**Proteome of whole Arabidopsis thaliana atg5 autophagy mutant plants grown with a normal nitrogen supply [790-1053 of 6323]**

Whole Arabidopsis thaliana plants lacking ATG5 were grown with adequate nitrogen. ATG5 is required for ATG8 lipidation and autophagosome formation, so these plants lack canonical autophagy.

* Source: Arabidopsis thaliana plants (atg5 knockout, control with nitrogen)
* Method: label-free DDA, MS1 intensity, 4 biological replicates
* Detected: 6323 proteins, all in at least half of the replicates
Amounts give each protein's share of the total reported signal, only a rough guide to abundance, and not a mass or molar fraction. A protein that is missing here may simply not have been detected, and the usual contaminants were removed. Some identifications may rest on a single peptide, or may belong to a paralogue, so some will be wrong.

* IQD32 – Protein IQ-DOMAIN 32 [Q9FXI5]  0.023%
* NMT1 – Phosphoethanolamine N-methyltransferase 1 [Q9FR44]  0.023%
* RPS3B – Small ribosomal subunit protein uS3y [Q9M339]  0.023%
* MSD1 – Superoxide dismutase [Mn] 1, mitochondrial [O81235]  0.023%
* G6PD2 – Glucose-6-phosphate 1-dehydrogenase 2, chloroplastic [Q9FY99]  0.023%
* RPP1C – Large ribosomal subunit protein P1y [Q8LEQ0]  0.023%
* PHB3 – Prohibitin-3, mitochondrial [O04331]  0.023%
* RPL28A – Large ribosomal subunit protein eL28z [O82204]  0.023%
* RNJ – Ribonuclease J [Q84W56]  0.023%
* At2g40660 – Nucleic acid-binding, OB-fold-like protein [AT2G40660]  0.023%
* GLN1-2 – Glutamine synthetase cytosolic isozyme 1-2 [Q8LCE1]  0.023%
* JAL33 – Jacalin-related lectin 33 [O04311]  0.023%
* At3g16850 – Polygalacturonase Clade F 5 [AT3G16850]  0.023%
* SOX – Sulfite oxidase [Q9S850]  0.023%
* ATP1 – Probable pterin-4-alpha-carbinolamine dehydratase, chloroplastic [Q9LU63]  0.022%
* ABCE2 – ABC transporter E family member 2 [Q8LPJ4]  0.022%
* PSBO1 – Oxygen-evolving enhancer protein 1-1, chloroplastic [P23321]  0.022%
* RGP5 – Probable UDP-arabinopyranose mutase 5 [Q9FFD2]  0.022%
* AT5G41970.1  0.022%
* SDH1-1 – Succinate dehydrogenase [ubiquinone] flavoprotein subunit 1, mitochondrial [O82663]  0.022%
* RPL24 – Large ribosomal subunit protein uL24c [P92959]  0.022%
* EMB3004 – Bifunctional 3-dehydroquinate dehydratase/shikimate dehydrogenase, chloroplastic [Q9SQT8]  0.022%
* At2g10940 – At2g10940/F15K19.1 [AT2G10940]  0.022%
* ARD3 – Acireductone dioxygenase 3 [Q8W108]  0.022%
* CHLD – Magnesium-chelatase subunit ChlD, chloroplastic [Q9SJE1]  0.022%
* BETAB-AD – Beta-adaptin-like protein B [Q9SUS3]  0.022%
* PER45 – Peroxidase 45 [Q96522]  0.022%
* SAL1 – 3'(2'),5'-bisphosphate nucleotidase 1 [Q42546]  0.022%
* At1g76160 – SKU5 similar 5 [AT1G76160]  0.022%
* psaB – Photosystem I P700 chlorophyll a apoprotein A2 [P56767]  0.022%
* KING1 – SNF1-related protein kinase regulatory subunit gamma-1 [Q8LBB2]  0.022%
* AIG2B – Protein AIG2 B [Q9MBH2]  0.022%
* E1-BETA-2 – Pyruvate dehydrogenase E1 component subunit beta-3, chloroplastic [O64688]  0.022%
* MUR1 – GDP-mannose 4,6 dehydratase 2 [P93031]  0.022%
* At1g21440 – At1g21440 [AT1G21440]  0.022%
* UP3 – Stress-response A/B barrel domain-containing protein UP3 [Q9SIP1]  0.022%
* At3g53180 – nodulin/glutamine synthase-like protein [AT3G53180]  0.022%
* At1g60420 – Probable nucleoredoxin 1 [O80763]  0.022%
* APP1 – Aminopeptidase P1 [F4JQH3]  0.022%
* CLPR3 – ATP-dependent Clp protease proteolytic subunit-related protein 3, chloroplastic [Q8L770]  0.022%
* At5g08300 – Succinate--CoA ligase [ADP-forming] subunit alpha-1, mitochondrial [P68209]  0.022%
* SAM2 – S-adenosylmethionine synthase 2 [P17562]  0.022%
* At3g02200 – Eukaryotic translation initiation factor 3 subunit M [AT3G02200]  0.022%
* AT2G29720.1  0.022%
* AER – NADPH-dependent oxidoreductase 2-alkenal reductase [Q39172]  0.022%
* BCAT4 – Methionine aminotransferase BCAT4 [Q9LE06]  0.022%
* At3g12800 – Peroxisomal 2,4-dienoyl-CoA reductase [(3E)-enoyl-CoA-producing] [Q9LTV6]  0.022%
* At5g14590 – Isocitrate dehydrogenase [NADP], chloroplastic/mitochondrial [Q8LPJ5]  0.021%
* MVD1 – Diphosphomevalonate decarboxylase MVD1, peroxisomal [O23722]  0.021%
* rps8 – Small ribosomal subunit protein uS8c [P56801]  0.021%
* AT5G60160.1 – M18 aspartyl aminopeptidase2  0.021%
* DHAR2 – Glutathione S-transferase DHAR2 [Q9FRL8]  0.021%
* SEC24A – Protein transport protein SEC24 A [Q9SFU0]  0.021%
* GRF8 – 14-3-3-like protein G-BOX factor 14 kappa [P48348]  0.021%
* NAP1;1 – Nucleosome assembly protein 1;1 [Q9SZI2]  0.021%
* FER1 – Ferritin-1, chloroplastic [Q39101]  0.021%
* DPE2 – 4-alpha-glucanotransferase DPE2 [Q8RXD9]  0.021%
* At4g27450 – HYPOXIA RESPONSE UNKNOWN PROTEIN 54 [AT4G27450]  0.021%
* psaD1 – Photosystem I reaction center subunit II-1, chloroplastic [Q9S7H1]  0.021%
* PSL5 – Probable glucan 1,3-alpha-glucosidase [Q9FN05]  0.021%
* PBE1 – Proteasome subunit beta type-5-A [O23717]  0.021%
* At3g22850 – (thale cress) hypothetical protein [AT3G22850]  0.021%
* psbB – Photosystem II CP47 reaction center protein [P56777]  0.021%
* At2g40290 – Eukaryotic translation initiation factor 2 subunit alpha homolog [Q9SIZ2]  0.021%
* PORB – Protochlorophyllide reductase B, chloroplastic [P21218]  0.021%
* PAC1 – Proteasome subunit alpha type-4-A [O81148]  0.021%
* RPL24B – Large ribosomal subunit protein eL24y [P38666]  0.021%
* accD – Acetyl-coenzyme A carboxylase carboxyl transferase subunit beta, chloroplastic [P56765]  0.021%
* GATB – Glutamyl-tRNA(Gln) amidotransferase subunit B, chloroplastic/mitochondrial [Q9FV81]  0.021%
* DXR – 1-deoxy-D-xylulose 5-phosphate reductoisomerase, chloroplastic [Q9XFS9]  0.021%
* RPL19A – Large ribosomal subunit protein eL19x [Q9SRX2]  0.021%
* OVA9 – Glutamine--tRNA ligase, cytoplasmic [Q8W4F3]  0.021%
* ALDH5F1 – Succinate-semialdehyde dehydrogenase, mitochondrial [Q9SAK4]  0.021%
* G6PD5 – Glucose-6-phosphate 1-dehydrogenase 5, cytoplasmic [Q9LK23]  0.021%
* At5g15610 – Uncharacterized protein At5g15610 [AT5G15610]  0.021%
* GSTU13 – Glutathione S-transferase U13 [Q9FUS6]  0.021%
* DGR2 – Protein DUF642 L-GALACTONO-1,4-LACTONE-RESPONSIVE GENE 2 [Q94F20]  0.021%
* F3H – Naringenin,2-oxoglutarate 3-dioxygenase [Q9S818]  0.021%
* CLPC2 – Chaperone protein ClpC2, chloroplastic [Q9SXJ7]  0.021%
* PNP1 – Polyribonucleotide nucleotidyltransferase 1, chloroplastic [Q8GZQ3]  0.021%
* PPDK – Pyruvate, phosphate dikinase 1, chloroplastic [O23404]  0.021%
* ABCG36 – ABC transporter G family member 36 [Q9XIE2]  0.021%
* PHB2 – Prohibitin-2, mitochondrial [Q9ZNT7]  0.021%
* LHCA4 – Chlorophyll a-b binding protein 4, chloroplastic [P27521]  0.021%
* At1g62020 – Coatomer subunit alpha-1 [Q94A40]  0.02%
* RPL18B – Large ribosomal subunit protein eL18y [P42791]  0.02%
* LAP2 – Leucine aminopeptidase 2, chloroplastic [Q944P7]  0.02%
* PHS2 – Alpha-glucan phosphorylase 2, cytosolic [Q9SD76]  0.02%
* At3g11400 – eukaryotic translation initiation factor 3G1 [AT3G11400]  0.02%
* CSY3 – Citrate synthase 3, peroxisomal [Q9SJH7]  0.02%
* ACR12 – ACT domain-containing protein ACR12 [Q9LZ23]  0.02%
* HSP90-6 – Heat shock protein 90-6, mitochondrial [F4JFN3]  0.02%
* PATL2 – Patellin-2 [Q56ZI2]  0.02%
* RPS9 – Small ribosomal subunit protein uS9c [Q9XJ27]  0.02%
* HINT1 – Adenylylsulfatase HINT1 [Q8GUN2]  0.02%
* DRP2A – Dynamin-2A [Q9SE83]  0.02%
* AGP31 – Non-classical arabinogalactan protein 31 [Q9FZA2]  0.02%
* At3g18790 – (thale cress) hypothetical protein [AT3G18790]  0.02%
* STIC2 – Nucleoid-associated protein At2g24020, chloroplastic [O82230]  0.02%
* ISPH – 4-hydroxy-3-methylbut-2-enyl diphosphate reductase, chloroplastic [Q94B35]  0.02%
* AMC4 – Metacaspase-4 [O64517]  0.02%
* PRP8A – Pre-mRNA-processing-splicing factor 8A [Q9SSD2]  0.02%
* UBC36 – Ubiquitin-conjugating enzyme E2 36 [Q9FZ48]  0.02%
* XK2 – Xylulose kinase 2 [Q949W8]  0.02%
* CYP19-3 – Peptidyl-prolyl cis-trans isomerase CYP19-3 [Q38867]  0.02%
* ATJ3 – Chaperone protein dnaJ 3 [Q94AW8]  0.02%
* GPX6 – Probable phospholipid hydroperoxide glutathione peroxidase 6, mitochondrial [O48646]  0.02%
* RPL36C – Large ribosomal subunit protein eL36x [Q9LZ57]  0.02%
* AHB2 – Anaerobic nitrite reductase AHB2 [O24521]  0.02%
* LTP5 – Non-specific lipid-transfer protein 5 [Q9XFS7]  0.02%
* At4g19880 – Uncharacterized protein At4g19880 [AT4G19880]  0.02%
* CGS1 – Cystathionine gamma-synthase 1, chloroplastic [P55217]  0.02%
* APX3 – L-ascorbate peroxidase 3 [Q42564]  0.02%
* At4g21580 – Enoyl reductase (ER) domain-containing protein [AT4G21580]  0.02%
* RPS17 – Small ribosomal subunit protein uS17c [P16180]  0.02%
* HMGS – Hydroxymethylglutaryl-CoA synthase [P54873]  0.02%
* CYOP – Probable cytosolic oligopeptidase A [Q949P2]  0.02%
* ATPC – ATP synthase subunit gamma, mitochondrial [Q96250]  0.02%
* PAP26 – Bifunctional purple acid phosphatase 26 [Q949Y3]  0.02%
* TUBB6 – Tubulin beta-6 chain [P29514]  0.019%
* PCNA2 – Proliferating cell nuclear antigen 2 [Q9ZW35]  0.019%
* RPN8A – 26S proteasome non-ATPase regulatory subunit 7 homolog A [O24412]  0.019%
* ISS1 – Aromatic aminotransferase ISS1 [Q9C969]  0.019%
* PFK5 – ATP-dependent 6-phosphofructokinase 5, chloroplastic [Q8VYN6]  0.019%
* APS4 – ATP sulfurylase 4, chloroplastic [Q9S7D8]  0.019%
* RH11 – DEAD-box ATP-dependent RNA helicase 11 [Q8LA13]  0.019%
* SSU1 – 3-isopropylmalate dehydratase small subunit 1 [Q9ZW85]  0.019%
* At1g30630 – Coatomer subunit epsilon-1 [Q9SA78]  0.019%
* PHOS32 – Universal stress protein PHOS32 [Q8VYN9]  0.019%
* AT1G15820.1 – light harvesting complex photosystem II subunit 6  0.019%
* MAM1 – Methylthioalkylmalate synthase 1, chloroplastic [Q9FG67]  0.019%
* EMB1144 – Chorismate synthase, chloroplastic [P57720]  0.019%
* FIB2 – rRNA 2'-O-methyltransferase fibrillarin 2 [Q94AH9]  0.019%
* TKL-2 – Transketolase-2, chloroplastic [F4IW47]  0.019%
* AT1G29250.1 – INVOLVED IN rRNA PROCESSING 5  0.019%
* PEX11D – Peroxisomal membrane protein 11D [O80845]  0.019%
* BSL1 – Serine/threonine-protein phosphatase BSL1 [Q8L7U5]  0.019%
* ABCF1 – ABC transporter F family member 1 [Q9FJH6]  0.019%
* MAG2 – RINT1-like protein MAG2 [Q9STU3]  0.019%
* EMB1467 – NADH dehydrogenase [ubiquinone] iron-sulfur protein 1, mitochondrial [Q9FGI6]  0.019%
* SPS1 – Sucrose-phosphate synthase 1 [Q94BT0]  0.019%
* At5g12110 – Elongation factor 1-beta 1 [Q84WM9]  0.019%
* TIF3H1 – Eukaryotic translation initiation factor 3 subunit H [Q9C5Z2]  0.019%
* RPL21 – Large ribosomal subunit protein bL21c [P51412]  0.019%
* At1g63660 – GMP synthase [glutamine-hydrolyzing] [AT1G63660]  0.019%
* FLA8 – Fasciclin-like arabinogalactan protein 8 [O22126]  0.019%
* RPL27 – Large ribosomal subunit protein bL27c [Q9FLN4]  0.019%
* OTC – Ornithine transcarbamylase, chloroplastic [O50039]  0.018%
* MRF1 – MA3 DOMAIN-CONTAINING TRANSLATION REGULATORY FACTOR 1 [Q94BR1]  0.018%
* GDH3 – Glycine cleavage system H protein 3, mitochondrial [Q9LQL0]  0.018%
* EDD1 – Glycine--tRNA ligase, chloroplastic/mitochondrial 2 [Q8L785]  0.018%
* At1g01800 – NAD(P)-binding Rossmann-fold superfamily protein [AT1G01800]  0.018%
* BCCP1 – Biotin carboxyl carrier protein of acetyl-CoA carboxylase 1, chloroplastic [Q42533]  0.018%
* RAF1.2 – Rubisco accumulation factor 1.2, chloroplastic [Q9SR19]  0.018%
* PP2AA2 – Serine/threonine-protein phosphatase 2A 65 kDa regulatory subunit A beta isoform [Q38950]  0.018%
* EMB2360 – Glutathione reductase, chloroplastic [P42770]  0.018%
* RPS11C – Small ribosomal subunit protein uS17x [P42733]  0.018%
* CLPB3 – Chaperone protein ClpB3, chloroplastic [Q9LF37]  0.018%
* AT3G11450.1 – ZUOTIN-RELATED FACTOR 1a, gonidialess A/Zuotin related factor A1  0.018%
* SEC23F – Protein transport protein SEC23 F [Q8VXX0]  0.018%
* SOBIR1 – Leucine-rich repeat receptor-like serine/threonine/tyrosine-protein kinase SOBIR1 [Q9SKB2]  0.018%
* rps11 – Small ribosomal subunit protein uS11c [P56802]  0.018%
* At2g18110 – Elongation factor 1-delta 2 [Q9SI20]  0.018%
* At3g16530 – Lectin-like protein At3g16530 [Q9LK72]  0.018%
* PIP2-1 – Aquaporin PIP2-1 [P43286]  0.018%
* PIP1-2 – Aquaporin PIP1-2 [Q06611]  0.018%
* LHCA3 – Photosystem I chlorophyll a/b-binding protein 3-1, chloroplastic [Q9SY97]  0.018%
* At5g48480 – Uncharacterized protein At5g48480 [Q9LV66]  0.018%
* PP2A4 – Serine/threonine-protein phosphatase PP2A-4 catalytic subunit [P48578]  0.018%
* UEV1C – Ubiquitin-conjugating enzyme E2 variant 1C [Q9SJ44]  0.018%
* VHA-H – V-type proton ATPase subunit H [Q9LX65]  0.018%
* AVP1 – Pyrophosphate-energized vacuolar membrane proton pump 1 [P31414]  0.018%
* TIF4A-3 – Eukaryotic initiation factor 4A-3 [Q9CAI7]  0.018%
* CBSCBS2 – SNF1-related protein kinase regulatory subunit gamma-1-like [Q9CAR3]  0.018%
* AGT2 – Alanine--glyoxylate aminotransferase 2 homolog 1, mitochondrial [Q940M2]  0.018%
* At3g05900 – Uncharacterized protein [AT3G05900]  0.018%
* PBA1 – Proteasome subunit beta type-6 [Q8LD27]  0.018%
* ESM1 – GDSL esterase/lipase ESM1 [Q9LJG3]  0.018%
* RPS10 – Small ribosomal subunit protein uS10c [Q9LK61]  0.018%
* At1g80480 – plastid transcriptionally active 17 [AT1G80480]  0.018%
* At5g14260 – Uncharacterized protein At5g14260 [AT5G14260]  0.018%
* CORI3 – Cystine lyase CORI3 [Q9SUR6]  0.018%
* UBP14 – Ubiquitin carboxyl-terminal hydrolase 14 [Q8L6Y1]  0.018%
* At1g04420 – Aldo/keto reducatase family protein [AT1G04420]  0.018%
* CAD5 – Cinnamyl alcohol dehydrogenase 5 [O49482]  0.018%
* HEME1 – Uroporphyrinogen decarboxylase 1, chloroplastic [Q93ZB6]  0.018%
* At4g13360 – 3-hydroxyisobutyryl-CoA hydrolase-like protein 3, mitochondrial [Q9T0K7]  0.017%
* CLPT1 – ATP-dependent Clp protease ATP-binding subunit CLPT1, chloroplastic [Q93WL3]  0.017%
* REC2 – Protein REDUCED CHLOROPLAST COVERAGE 2 [F4JKH6]  0.017%
* At1g47710 – Serpin-ZX [Q9S7T8]  0.017%
* RPL31 – Large ribosomal subunit protein bL31c [Q9FWS4]  0.017%
* At1g14960 – (thale cress) hypothetical protein [AT1G14960]  0.017%
* RPN2 – Dolichyl-diphosphooligosaccharide--protein glycosyltransferase subunit 2 [Q93Z16]  0.017%
* NLP3 – Omega-amidase, chloroplastic [Q8RUF8]  0.017%
* LKHA4 – Leucine aminopeptidase [Q9FY49]  0.017%
* CHLP – Geranylgeranyl diphosphate reductase, chloroplastic [Q9CA67]  0.017%
* ERD10 – Dehydrin ERD10 [P42759]  0.017%
* At1g56190 – Phosphoglycerate kinase 2, chloroplastic [P50318]  0.017%
* SYNO – Asparagine--tRNA ligase, chloroplastic/mitochondrial [O48593]  0.017%
* CYT1 – Mannose-1-phosphate guanylyltransferase 1 [O22287]  0.017%
* XPO1 – Protein EXPORTIN 1A [Q9SMV6]  0.017%
* RAD23D – Ubiquitin receptor RAD23d [Q84L30]  0.017%
* HEL – Hevein-like preproprotein [P43082]  0.017%
* GAMMACA2 – Gamma carbonic anhydrase 2, mitochondrial [Q9C6B3]  0.017%
* ARGAH2 – Arginase 2, chloroplastic/mitochondrial [Q9ZPF5]  0.017%
* At2g34040 – Apoptosis inhibitory protein 5 (API5) [AT2G34040]  0.017%
* AT3G61540.1 – prolyl aminopeptidase 2  0.017%
* GSTU5 – Glutathione S-transferase U5 [P46421]  0.017%
* IPP2 – Isopentenyl-diphosphate Delta-isomerase II, chloroplastic [Q42553]  0.017%
* At2g44050 – 6,7-dimethyl-8-ribityllumazine synthase, chloroplastic [O80575]  0.017%
* P67 – Pentatricopeptide repeat-containing protein At4g16390, chloroplastic [Q8GWE0]  0.017%
* UBP6 – Ubiquitin carboxyl-terminal hydrolase 6 [Q949Y0]  0.017%
* GSA1 – Glutamate-1-semialdehyde 2,1-aminomutase 1, chloroplastic [P42799]  0.017%
* TUBB4 – Tubulin beta-4 chain [P24636]  0.017%
* CLPR2 – ATP-dependent Clp protease proteolytic subunit-related protein 2, chloroplastic [Q9XJ36]  0.017%
* UBA2 – Ubiquitin-activating enzyme E1 2 [P92974]  0.017%
* At3g04600 – Tryptophan--tRNA ligase, cytoplasmic [Q9SR15]  0.017%
* CYP20-1 – Peptidyl-prolyl cis-trans isomerase CYP20-1 [Q9SP02]  0.017%
* ALDH6B2 – Methylmalonate-semialdehyde dehydrogenase [acylating], mitochondrial [Q0WM29]  0.016%
* AIM1 – Peroxisomal fatty acid beta-oxidation multifunctional protein AIM1 [Q9ZPI6]  0.016%
* AT1G03230.1 – secreted aspartic protease 1  0.016%
* At2g35410 – Putative chloroplast RNA binding protein [AT2G35410]  0.016%
* VHA-a3 – V-type proton ATPase subunit a3 [Q8W4S4]  0.016%
* HSP70-17 – Heat shock 70 kDa protein 17 [F4JMJ1]  0.016%
* PSAN – Photosystem I reaction center subunit N, chloroplastic [P49107]  0.016%
* RABA1C – Ras-related protein RABA1c [Q9FK68]  0.016%
* ACP4 – Acyl carrier protein 4, chloroplastic [Q9SW21]  0.016%
* ATPD – ATP synthase subunit delta, chloroplastic [Q9SSS9]  0.016%
* PBC1 – Proteasome subunit beta type-3-A [Q9XI05]  0.016%
* At2g28720 – Histone H2B.3 [Q9SI96]  0.016%
* At1g07750 – AT1G07750 protein [AT1G07750]  0.016%
* LHCA2 – Photosystem I chlorophyll a/b-binding protein 2, chloroplastic [Q9SYW8]  0.016%
* At3g18860 – Transducin family protein / WD-40 repeat family protein [AT3G18860]  0.016%
* At5g44320 – Eukaryotic translation initiation factor 3 subunit D [AT5G44320]  0.016%
* ATPC1 – ATP synthase gamma chain 1, chloroplastic [Q01908]  0.016%
* CHLH – Magnesium-chelatase subunit ChlH, chloroplastic [Q9FNB0]  0.016%
* B''BETA – Serine/threonine protein phosphatase 2A regulatory subunit B''beta [Q5QIT3]  0.016%
* At4g33760 – Aspartate--tRNA ligase, chloroplastic/mitochondrial [F4JJT9]  0.016%
* SQD1 – UDP-sulfoquinovose synthase, chloroplastic [O48917]  0.016%
* SAHH2 – Adenosylhomocysteinase 2 [Q9LK36]  0.016%
* At5g13030 – SELENOPROTEIN O [AT5G13030]  0.016%
* NQR – NADPH:quinone oxidoreductase [Q9LK88]  0.016%
* VDAC2 – Mitochondrial outer membrane protein porin 2 [Q9FJX3]  0.016%
* SSU3 – 3-isopropylmalate dehydratase small subunit 3 [Q9LYT7]  0.016%
* ERF1-2 – Eukaryotic peptide chain release factor subunit 1-2 [Q9LPV8]  0.016%
* PAA1 – Proteasome subunit alpha type-6-A [O81146]  0.016%
* ADF2 – Actin-depolymerizing factor 2 [Q39251]  0.016%
* YCF54 – Protein YCF54, chloroplastic [Q9LVM3]  0.016%
* psbD – Photosystem II D2 protein [P56761]  0.016%
* AHASS1 – Acetolactate synthase small subunit 1, chloroplastic [Q93YZ7]  0.016%
* At5g66420 – AT5g66420/K1F13_7 [AT5G66420]  0.016%
* AT5G63620.1 – hexenal response 2  0.016%
* CAD7 – Cinnamyl alcohol dehydrogenase 7 [Q02971]  0.016%
* HISN1A – ATP phosphoribosyltransferase 1, chloroplastic [Q9S762]  0.016%
* At3g12260 – NADH dehydrogenase [ubiquinone] 1 alpha subcomplex subunit 6 [Q9LHI0]  0.016%
* At5g24490 – 30S ribosomal protein [AT5G24490]  0.016%
* RPS14B – Small ribosomal subunit protein uS11y [Q9CAX6]  0.016%
* AARE – Acylamino-acid-releasing enzyme [Q84LM4]  0.016%
* OST48 – Dolichyl-diphosphooligosaccharide--protein glycosyltransferase 48 kDa subunit [Q944K2]  0.016%
* IGMT2 – Indole glucosinolate O-methyltransferase 2 [Q9LPU7]  0.016%
* GWD1 – Alpha-glucan water dikinase 1, chloroplastic [Q9SAC6]  0.016%
* CCaP2 – Cytosolic calcium-binding protein 2 [O65370]  0.016%
* TIF4A-2 – Eukaryotic initiation factor 4A-2 [P41377]  0.016%
* HOP1 – Hsp70-Hsp90 organizing protein 1 [Q9LNB6]  0.015%